**Rhizobium favelukesii 30S ribosomal protein S2 (rpsB)**

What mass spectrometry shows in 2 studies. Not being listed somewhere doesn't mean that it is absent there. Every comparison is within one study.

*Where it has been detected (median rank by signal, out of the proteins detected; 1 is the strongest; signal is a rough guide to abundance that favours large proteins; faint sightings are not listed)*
  cultured cells | rank 42 of 3300 (1 study)

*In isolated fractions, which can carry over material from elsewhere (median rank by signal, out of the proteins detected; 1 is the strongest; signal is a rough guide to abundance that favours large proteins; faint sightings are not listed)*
  cultured cells, cytosol | rank 34 of 1800 (1 study)
  cultured cells, membranes | rank 54 of 2800 (1 study)